# LacCer 18:1;O2/24:1

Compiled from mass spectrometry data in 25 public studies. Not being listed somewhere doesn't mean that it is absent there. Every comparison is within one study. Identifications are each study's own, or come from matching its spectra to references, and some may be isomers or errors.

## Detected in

• blood plasma (Homo sapiens)  4 studies
• iPSC-derived microglia (Homo sapiens)  2 studies
• liver (Mus musculus)  2 studies
• blood plasma (Mus musculus)  2 studies
• duodenum (Canis lupus familiaris)  1 study
• ileum (Canis lupus familiaris)  1 study
• blood plasma (Canis lupus familiaris)  1 study
• MDA-MB-468 cells (Homo sapiens)  1 study
• SKOV3IP1 cells (Homo sapiens)  1 study
• urine (Homo sapiens)  1 study
• K562 cells (Homo sapiens)  1 study
• dermal fibroblasts (Homo sapiens)  1 study
• jejunum lumen (Homo sapiens)  1 study
• liver (Homo sapiens)  1 study
• intestinal lumen (Homo sapiens)  1 study
• stool (Homo sapiens)  1 study
• blood serum (Homo sapiens)  1 study
• HEK293 cells (Homo sapiens)  1 study
• small intestine contents (Mus musculus)  1 study
• cortical neurons (Mus musculus)  1 study
• choroid/RPE (Mus musculus)  1 study
• retina (Mus musculus)  1 study
• brain (Mus musculus)  1 study
• cortex (Mus musculus)  1 study

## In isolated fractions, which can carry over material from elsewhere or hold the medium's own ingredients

• culture medium (Cricetulus griseus)  1 study

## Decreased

• blood plasma of Ldlr-/- mice fed a high-fat diet | trans fat high-fat diet vs cis fat high-fat diet | 1.7× (n=10)
• liver of adult male C57BL/6J mice | serine/glycine-free vs control high fat diet, both with vehicle | 1.7× (n=10)